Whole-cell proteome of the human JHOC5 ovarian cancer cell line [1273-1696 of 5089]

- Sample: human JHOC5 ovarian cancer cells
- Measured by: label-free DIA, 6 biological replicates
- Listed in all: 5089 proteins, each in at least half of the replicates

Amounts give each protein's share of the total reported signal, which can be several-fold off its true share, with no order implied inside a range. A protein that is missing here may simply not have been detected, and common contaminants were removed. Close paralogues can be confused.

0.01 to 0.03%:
Gene	Protein name
ABCB7	Iron-sulfur clusters transporter ABCB7, mitochondrial
ABCD3	ATP-binding cassette sub-family D member 3
ABR	Active breakpoint cluster region-related protein
ACOT13	Acyl-coenzyme A thioesterase 13
ACSL4	Long-chain-fatty-acid--CoA ligase 4
ACTL6A	Actin-like protein 6A
AIFM2	Ferroptosis suppressor protein 1
ALDH18A1	Delta-1-pyrroline-5-carboxylate synthase
ANXA7	Annexin A7
AP1G1	AP-1 complex subunit gamma-1
AP2A1	AP-2 complex subunit alpha-1
APEH	Acylamino-acid-releasing enzyme
APOL2	Apolipoprotein L2
APOO	MICOS complex subunit MIC26
ARFGAP1	ADP-ribosylation factor GTPase-activating protein 1
ARHGAP29	Rho GTPase-activating protein 29
ARIH1	E3 ubiquitin-protein ligase ARIH1
ARL2	ADP-ribosylation factor-like protein 2
ARL3	ADP-ribosylation factor-like protein 3
ARL6IP1	ADP-ribosylation factor-like protein 6-interacting protein 1
ARL6IP5	PRA1 family protein 3
ARPC5L	Actin-related protein 2/3 complex subunit 5-like protein
ATAD3A	ATPase family AAA domain-containing protein 3A
ATL3	Atlastin-3
ATP5MK	ATP synthase F(0) complex subunit k, mitochondrial
BCAT1	Branched-chain-amino-acid aminotransferase, cytosolic
BCLAF1	Bcl-2-associated transcription factor 1
BLMH	Bleomycin hydrolase
BOP1	Ribosome biogenesis protein BOP1
BPNT1	3'(2'),5'-bisphosphate nucleotidase 1
C11orf68	UPF0696 protein C11orf68
CAP2	Adenylyl cyclase-associated protein 2
CARS1	Cysteine--tRNA ligase, cytoplasmic
CASP3	Caspase-3
CCDC134	Coiled-coil domain-containing protein 134
CCDC22	Coiled-coil domain-containing protein 22
CCDC47	PAT complex subunit CCDC47
CCDC6	Coiled-coil domain-containing protein 6
CD47	Leukocyte surface antigen CD47
CDC123	Translation initiation factor eIF2 assembly protein
CDC42BPB	Serine/threonine-protein kinase MRCK beta
CDCP1	CUB domain-containing protein 1
CELF1	CUGBP Elav-like family member 1
CIAPIN1	Anamorsin
CLCC1	Chloride channel CLIC-like protein 1
CLUH	Clustered mitochondria protein homolog
CMBL	Carboxymethylenebutenolidase homolog
COA3	Cytochrome c oxidase assembly factor 3 homolog, mitochondrial
COLGALT1	Procollagen galactosyltransferase 1
COPS4	COP9 signalosome complex subunit 4
COPS6	COP9 signalosome complex subunit 6
COX7A2	Cytochrome c oxidase subunit 7A2, mitochondrial
CPPED1	Serine/threonine-protein phosphatase CPPED1
CPSF1	Cleavage and polyadenylation specificity factor subunit 1
CSNK1A1	Casein kinase I isoform alpha
CSNK2A2	Casein kinase II subunit alpha'
CSRP1	Cysteine and glycine-rich protein 1
CSTF2	Cleavage stimulation factor subunit 2
CTNNB1	Catenin beta-1
CTNNBL1	Beta-catenin-like protein 1
CTPS2	CTP synthase 2
CYB5B	Cytochrome b5 type B
DARS2	Aspartate--tRNA ligase, mitochondrial
DCTPP1	dCTP pyrophosphatase 1
DDX47	Probable ATP-dependent RNA helicase DDX47
DIAPH1	Protein diaphanous homolog 1
DLG1	Disks large homolog 1
DNAJC3	DnaJ homolog subfamily C member 3
DNPEP	Aspartyl aminopeptidase
DPP4	Dipeptidyl peptidase 4
DPYSL5	Dihydropyrimidinase-related protein 5
DRAP1	Dr1-associated corepressor
DRG2	Developmentally-regulated GTP-binding protein 2
DTD1	D-aminoacyl-tRNA deacylase 1
DYNC1I2	Cytoplasmic dynein 1 intermediate chain 2
DYNC1LI1	Cytoplasmic dynein 1 light intermediate chain 1
DYNC1LI2	Cytoplasmic dynein 1 light intermediate chain 2
EDC4	Enhancer of mRNA-decapping protein 4
EI24	Etoposide-induced protein 2.4 homolog
EIF2A	Eukaryotic translation initiation factor 2A
EIF2B3	Translation initiation factor eIF2B subunit gamma
EIF2D	Eukaryotic translation initiation factor 2D
EIF4A2	Eukaryotic initiation factor 4A-II
EIF4E	Eukaryotic translation initiation factor 4E
ELAC2	Zinc phosphodiesterase ELAC protein 2
ELOC	Elongin-C
ENOPH1	Enolase-phosphatase E1
ERAP2	Endoplasmic reticulum aminopeptidase 2
ERLIN2	Erlin-2
ETFB	Electron transfer flavoprotein subunit beta
FAF1	FAS-associated factor 1
FAM3C	Protein FAM3C
FAM91A1	Protein FAM91A1
FBLIM1	Filamin-binding LIM protein 1
FKBP8	Peptidyl-prolyl cis-trans isomerase FKBP8
FLNC	Filamin-C
GBE1	1,4-alpha-glucan-branching enzyme
GCSH	Glycine cleavage system H protein, mitochondrial
GDI1	Rab GDP dissociation inhibitor alpha
GLOD4	Glyoxalase domain-containing protein 4
GOSR2	Golgi SNAP receptor complex member 2
GPS1	COP9 signalosome complex subunit 1
GRPEL1	GrpE protein homolog 1, mitochondrial
GSDME	Gasdermin-E
GSN	Gelsolin
GSPT1/GSPT2	Eukaryotic peptide chain release factor GTP-binding subunit ERF3A
HDLBP	Vigilin
HEATR1	HEAT repeat-containing protein 1
HEXA	Beta-hexosaminidase subunit alpha
HEXIM1	Protein HEXIM1
HMGB2	High mobility group protein B2
HNRNPF	Heterogeneous nuclear ribonucleoprotein F
HUWE1	E3 ubiquitin-protein ligase HUWE1
IDH3A	Isocitrate dehydrogenase [NAD] subunit alpha, mitochondrial
IGBP1	Immunoglobulin-binding protein 1
IGF2BP1	Insulin-like growth factor 2 mRNA-binding protein 1
IGF2BP2	Insulin-like growth factor 2 mRNA-binding protein 2
IPO5	Importin-5
IRF3	Interferon regulatory factor 3
ISOC1	Isochorismatase domain-containing protein 1
ITCH	E3 ubiquitin-protein ligase Itchy homolog
JMJD6	Bifunctional arginine demethylase and lysyl-hydroxylase JMJD6
KIF23	Kinesin-like protein KIF23
KPNA3	Importin subunit alpha-4
LACTB	Serine beta-lactamase-like protein LACTB, mitochondrial
LAMB1	Laminin subunit beta-1
LAMC1	Laminin subunit gamma-1
LAMC2	Laminin subunit gamma-2
LCMT1	Leucine carboxyl methyltransferase 1
LETM1	Mitochondrial proton/calcium exchanger protein
LIMS1	LIM and senescent cell antigen-like-containing domain protein 1
LONP1	Lon protease homolog, mitochondrial
LRRC47	Leucine-rich repeat-containing protein 47
LSM7	U6 snRNA-associated Sm-like protein LSm7
LSM8	U6 snRNA-associated Sm-like protein LSm8
MACF1	Microtubule-actin cross-linking factor 1, isoforms 1/2/3/4/5
MACROH2A2	Core histone macro-H2A.2
MBOAT7	Membrane-bound acylglycerophosphatidylinositol O-acyltransferase MBOAT7
MCMBP	Mini-chromosome maintenance complex-binding protein
MEAK7	MTOR-associated protein MEAK7
MLEC	Malectin
MRPL1	Large ribosomal subunit protein uL1m
MRPL23	Large ribosomal subunit protein uL23m
MRPL50	Large ribosomal subunit protein mL50
MRPL53	Large ribosomal subunit protein mL53
MRPL58	Large ribosomal subunit protein mL62
MRPS24	Small ribosomal subunit protein uS3m
MTREX	Exosome RNA helicase MTR4
MYDGF	Myeloid-derived growth factor
MYH10	Myosin-10
MYO6	Unconventional myosin-VI
NAA50	N-alpha-acetyltransferase 50
NAGK	N-acetyl-D-glucosamine kinase
NANS	N-acetylneuraminate-9-phosphate synthase
NAT10	RNA cytidine acetyltransferase
NCBP1	Nuclear cap-binding protein subunit 1
NCKAP1	Nck-associated protein 1
NCOA5	Nuclear receptor coactivator 5
NDUFA10	NADH dehydrogenase [ubiquinone] 1 alpha subcomplex subunit 10, mitochondrial
NDUFA2	NADH dehydrogenase [ubiquinone] 1 alpha subcomplex subunit 2
NDUFAF2	NADH dehydrogenase [ubiquinone] 1 alpha subcomplex assembly factor 2
NDUFB10	NADH dehydrogenase [ubiquinone] 1 beta subcomplex subunit 10
NDUFB3	NADH dehydrogenase [ubiquinone] 1 beta subcomplex subunit 3
NDUFC2	NADH dehydrogenase [ubiquinone] 1 subunit C2
NDUFS3	NADH dehydrogenase [ubiquinone] iron-sulfur protein 3, mitochondrial
NFKB2	Nuclear factor NF-kappa-B p100 subunit
NHERF1	Na(+)/H(+) exchange regulatory cofactor NHE-RF1
NHP2	H/ACA ribonucleoprotein complex subunit 2
NIBAN1	Protein Niban 1
NIPBL	Nipped-B-like protein
NMI	N-myc-interactor
NUCB1	Nucleobindin-1
NUP155	Nuclear pore complex protein Nup155
NUP37	Nucleoporin Nup37
NUP50	Nuclear pore complex protein Nup50
NUTF2	Nuclear transport factor 2
OSTF1	Osteoclast-stimulating factor 1
PALM2AKAP2	PALM2-AKAP2 fusion protein
PDHB	Pyruvate dehydrogenase E1 component subunit beta, mitochondrial
PDXK	Pyridoxal kinase
PELO	Protein pelota homolog
PELP1	Proline-, glutamic acid- and leucine-rich protein 1
PGM2L1	Glucose 1,6-bisphosphate synthase
PICALM	Phosphatidylinositol-binding clathrin assembly protein
PIN1	Peptidyl-prolyl cis-trans isomerase NIMA-interacting 1
PKN2	Serine/threonine-protein kinase N2
PLBD2	Putative phospholipase B-like 2
PML	Protein PML
PMM2	Phosphomannomutase 2
PMPCB	Mitochondrial-processing peptidase subunit beta
PNN	Pinin
POLDIP3	Polymerase delta-interacting protein 3
PPIL1	Peptidyl-prolyl cis-trans isomerase-like 1
PPM1G	Protein phosphatase 1G
PPP1CB	Serine/threonine-protein phosphatase PP1-beta catalytic subunit
PPP1R7	Protein phosphatase 1 regulatory subunit 7
PPP2R5D	Serine/threonine-protein phosphatase 2A 56 kDa regulatory subunit delta isoform
PPP4C	Serine/threonine-protein phosphatase 4 catalytic subunit
PPP5C	Serine/threonine-protein phosphatase 5
PRKAA1	5'-AMP-activated protein kinase catalytic subunit alpha-1
PRKAR2A	cAMP-dependent protein kinase type II-alpha regulatory subunit
PSMB9	Proteasome subunit beta type-9
PSMD5	26S proteasome non-ATPase regulatory subunit 5
PSMG1	Proteasome assembly chaperone 1
PTMS	Parathymosin
PTPN11	Tyrosine-protein phosphatase non-receptor type 11
PTPN23	Tyrosine-protein phosphatase non-receptor type 23
PURA	Transcriptional activator protein Pur-alpha
PYCR2	Pyrroline-5-carboxylate reductase 2
PYCR3	Pyrroline-5-carboxylate reductase 3
QDPR	Dihydropteridine reductase
QKI	KH domain-containing RNA-binding protein QKI
QSOX1	Sulfhydryl oxidase 1
RAB14	Ras-related protein Rab-14
RAB21	Ras-related protein Rab-21
RAD18	E3 ubiquitin-protein ligase RAD18
RANBP3	Ran-binding protein 3
RAP2A/RAP2B/RAP2C	Ras-related protein Rap-2a
RAVER1	Ribonucleoprotein PTB-binding 1
RBBP9	Serine hydrolase RBBP9
RBPMS	RNA-binding protein with multiple splicing
RBX1	E3 ubiquitin-protein ligase RBX1
RELA	Transcription factor p65
RFC4	Replication factor C subunit 4
RHOA	Transforming protein RhoA
RNF114	E3 ubiquitin-protein ligase RNF114
RNF213	E3 ubiquitin-protein ligase RNF213
RPRD1B	Regulation of nuclear pre-mRNA domain-containing protein 1B
RRP9	U3 small nucleolar RNA-interacting protein 2
SAE1	SUMO-activating enzyme subunit 1
SAMHD1	Deoxynucleoside triphosphate triphosphohydrolase SAMHD1
SCRIB	Protein scribble homolog
SEC23A	Protein transport protein Sec23A
SEC63	Translocation protein SEC63 homolog
SEPTIN8	Septin-8
SF3A3	Splicing factor 3A subunit 3
SH3GLB1	Endophilin-B1
SLC26A2	Sulfate transporter
SMARCA5	SWI/SNF-related matrix-associated actin-dependent regulator of chromatin subfamily A member 5
SMTN	Smoothelin
SNRPA	U1 small nuclear ribonucleoprotein A
SNW1	SNW domain-containing protein 1
SPATS2L	SPATS2-like protein
SPCS3	Signal peptidase complex subunit 3
SRP72	Signal recognition particle subunit SRP72
SRPRA	Signal recognition particle receptor subunit alpha
SRPRB	Signal recognition particle receptor subunit beta
SRRT	Serrate RNA effector molecule homolog
SRSF10	Serine/arginine-rich splicing factor 10
STXBP3	Syntaxin-binding protein 3
SUPT5H	Transcription elongation factor SPT5
TACO1	Translational activator of cytochrome c oxidase 1
TCERG1	Transcription elongation regulator 1
TCF25	Ribosome quality control complex subunit TCF25
TIPRL	TIP41-like protein
TJP2	Tight junction protein 2
TM9SF4	Transmembrane 9 superfamily member 4
TMCO1	Calcium load-activated calcium channel
TMEM205	Transmembrane protein 205
TMOD3	Tropomodulin-3
TMX3	Protein disulfide-isomerase TMX3
TNFRSF10A	Tumor necrosis factor receptor superfamily member 10A
TOR1AIP1	Torsin-1A-interacting protein 1
TP53BP2	Apoptosis-stimulating of p53 protein 2
TP53I3	Quinone oxidoreductase PIG3
TPP2	Tripeptidyl-peptidase 2
TRA2A	Transformer-2 protein homolog alpha
TRIP13	Pachytene checkpoint protein 2 homolog
TUBG1	Tubulin gamma-1 chain
TWF2	Twinfilin-2
UBA2	SUMO-activating enzyme subunit 2
UBE2T	Ubiquitin-conjugating enzyme E2 T
UBLCP1	Ubiquitin-like domain-containing CTD phosphatase 1
UBR4	E3 ubiquitin-protein ligase UBR4
UCHL3	Ubiquitin carboxyl-terminal hydrolase isozyme L3
UCK2	Uridine-cytidine kinase 2
UFD1	Ubiquitin recognition factor in ER-associated degradation protein 1
UGDH	UDP-glucose 6-dehydrogenase
UQCRB	Cytochrome b-c1 complex subunit 7
USP9X	Ubiquitin carboxyl-terminal hydrolase 9X
UTP4	U3 small nucleolar RNA-associated protein 4 homolog
UXS1	UDP-glucuronic acid decarboxylase 1
VAPB	Vesicle-associated membrane protein-associated protein B/C
VARS2	Valine--tRNA ligase, mitochondrial
VPS13C	Intermembrane lipid transfer protein VPS13C
WBP2	WW domain-binding protein 2
WDR12	Ribosome biogenesis protein WDR12
XPO1	Exportin-1
XRCC1	DNA repair protein XRCC1
YARS2	Tyrosine--tRNA ligase, mitochondrial
YME1L1	ATP-dependent zinc metalloprotease YME1L1
YTHDF2	YTH domain-containing family protein 2
YTHDF3	YTH domain-containing family protein 3
ZC3H18	Zinc finger CCCH domain-containing protein 18
ZFPL1	Zinc finger protein-like 1

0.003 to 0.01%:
Gene name	Protein
ACOT1	Acyl-coenzyme A thioesterase 1
ACTR1B/ACTR1A	Beta-centractin
AGK	Acylglycerol kinase, mitochondrial
AK1	Adenylate kinase isoenzyme 1
ALCAM	CD166 antigen
ARK2N	Protein ARK2N
ARMT1	Damage-control phosphatase ARMT1
ATG3	Ubiquitin-like-conjugating enzyme ATG3
ATP6V0D1	V-type proton ATPase subunit d 1
BCAT2	Branched-chain-amino-acid aminotransferase, mitochondrial
CA8	Carbonic anhydrase-related protein
CBX1	Chromobox protein homolog 1
CD46	Membrane cofactor protein
CDK9	Cyclin-dependent kinase 9
CFAP20	Cilia- and flagella-associated protein 20
CHCHD3	MICOS complex subunit MIC19
CHD1L	Chromodomain-helicase-DNA-binding protein 1-like
CLTB	Clathrin light chain B
CNP	2',3'-cyclic-nucleotide 3'-phosphodiesterase
COL26A1	Collagen alpha-1(XXVI) chain
COPS2	COP9 signalosome complex subunit 2
CYB5A	Cytochrome b5
DCBLD2	Discoidin, CUB and LCCL domain-containing protein 2
DDX23	Probable ATP-dependent RNA helicase DDX23
DDX27	Probable ATP-dependent RNA helicase DDX27
DHFR	Dihydrofolate reductase
DIABLO	Diablo IAP-binding mitochondrial protein
DNAJA2	DnaJ homolog subfamily A member 2
DNAJB1	DnaJ homolog subfamily B member 1
ECH1	Delta(3,5)-Delta(2,4)-dienoyl-CoA isomerase, mitochondrial
ECI2	Enoyl-CoA delta isomerase 2
EIF2B1	Translation initiation factor eIF2B subunit alpha
ELP3	Elongator complex protein 3
EMC2	ER membrane protein complex subunit 2
EPB41L2	Band 4.1-like protein 2
EPDR1	Mammalian ependymin-related protein 1
EPS15L1	Epidermal growth factor receptor substrate 15-like 1
EPS8	Epidermal growth factor receptor kinase substrate 8
ERAL1	GTPase Era, mitochondrial
ERCC3	General transcription and DNA repair factor IIH helicase/translocase subunit XPB
FAHD1	Oxaloacetate tautomerase FAHD1, mitochondrial
FBXO22	F-box only protein 22
FMC1	Protein FMC1 homolog
FUCA1	Tissue alpha-L-fucosidase
GOLGA4	Golgin subfamily A member 4
GPAA1	GPI-anchor transamidase component GPAA1
HCCS	Holocytochrome c-type synthase
HNRNPH2	Heterogeneous nuclear ribonucleoprotein H2
IFI16	Gamma-interferon-inducible protein 16
KIF2C	Kinesin-like protein KIF2C
LIMA1	LIM domain and actin-binding protein 1
LMF2	Lipase maturation factor 2
LMNB2	Lamin-B2
LPP	Lipoma-preferred partner
MALT1	Mucosa-associated lymphoid tissue lymphoma translocation protein 1
MANF	Mesencephalic astrocyte-derived neurotrophic factor
MAPK3	Mitogen-activated protein kinase 3
MET	Hepatocyte growth factor receptor
MOB4	MOB-like protein phocein
MPST	3-mercaptopyruvate sulfurtransferase
MRPL11	Large ribosomal subunit protein uL11m
MRPL37	Large ribosomal subunit protein mL37
MRPL43	Large ribosomal subunit protein mL43
MRPS16	Small ribosomal subunit protein bS16m
MRPS17	Small ribosomal subunit protein uS17m
MRPS18A	Large ribosomal subunit protein mL66
MRPS22	Small ribosomal subunit protein mS22
MT-CO1	Cytochrome c oxidase subunit 1
MTA2	Metastasis-associated protein MTA2
MTCH1	Mitochondrial carrier homolog 1
NAE1	NEDD8-activating enzyme E1 regulatory subunit
NOB1	RNA-binding protein NOB1
NOMO1	BOS complex subunit NOMO1
NUP214	Nuclear pore complex protein Nup214
OAT	Ornithine aminotransferase, mitochondrial
OGT	UDP-N-acetylglucosamine--peptide N-acetylglucosaminyltransferase 110 kDa subunit
OPA1	Dynamin-like GTPase OPA1, mitochondrial
OSTC	Oligosaccharyltransferase complex subunit OSTC
PARD6B	Partitioning defective 6 homolog beta
PISD	Phosphatidylserine decarboxylase proenzyme, mitochondrial
PMPCA	Mitochondrial-processing peptidase subunit alpha
PNPLA6	Patatin-like phospholipase domain-containing protein 6
POLR1D	DNA-directed RNA polymerases I and III subunit RPAC2
POLR1E	DNA-directed RNA polymerase I subunit RPA49
POLR2A	DNA-directed RNA polymerase II subunit RPB1
POLR2B	DNA-directed RNA polymerase II subunit RPB2
POP1	Ribonucleases P/MRP protein subunit POP1
POR	NADPH--cytochrome P450 reductase
PPID	Peptidyl-prolyl cis-trans isomerase D
PPIL4	Peptidyl-prolyl cis-trans isomerase-like 4
PPP1R14B	Protein phosphatase 1 regulatory subunit 14B
PRPF40A	Pre-mRNA-processing factor 40 homolog A
PSMD9	26S proteasome non-ATPase regulatory subunit 9
PTPN6	Tyrosine-protein phosphatase non-receptor type 6
PWP1	Periodic tryptophan protein 1 homolog
RBM3	RNA-binding protein 3
RER1	Protein RER1
RFC2	Replication factor C subunit 2
RPA2	Replication protein A 32 kDa subunit
RRP1	Ribosomal RNA processing protein 1 homolog A
RRP12	RRP12-like protein
SART3	Spliceosome associated factor 3, U4/U6 recycling protein
SDC2	Syndecan-2
SF3B6	Splicing factor 3B subunit 6
SLC1A5	Neutral amino acid transporter B(0)
SLC4A2	Anion exchange protein 2
SNX27	Sorting nexin-27
STAM2	Signal transducing adapter molecule 2
TARDBP	TAR DNA-binding protein 43
TBCD	Tubulin-specific chaperone D
TBRG4	FAST kinase domain-containing protein 4
TIAL1	Nucleolysin TIAR
TIMM13	Mitochondrial import inner membrane translocase subunit Tim13
TMEM263	Transmembrane protein 263
TMEM97	Sigma intracellular receptor 2
TOMM70	Mitochondrial import receptor subunit TOM70
TUBGCP3	Gamma-tubulin complex component 3
TXNDC9	Thioredoxin domain-containing protein 9
UFL1	E3 UFM1-protein ligase 1
UFM1	Ubiquitin-fold modifier 1
UNC45A	Protein unc-45 homolog A
UQCC1	Ubiquinol-cytochrome c reductase complex assembly factor 1
UROD	Uroporphyrinogen decarboxylase
USP47	Ubiquitin carboxyl-terminal hydrolase 47
VAMP7	Vesicle-associated membrane protein 7
WASF2	Actin-binding protein WASF2
WDR18	WD repeat-containing protein 18
ZC3HAV1	Zinc finger CCCH-type antiviral protein 1
ZNF185	Zinc finger protein 185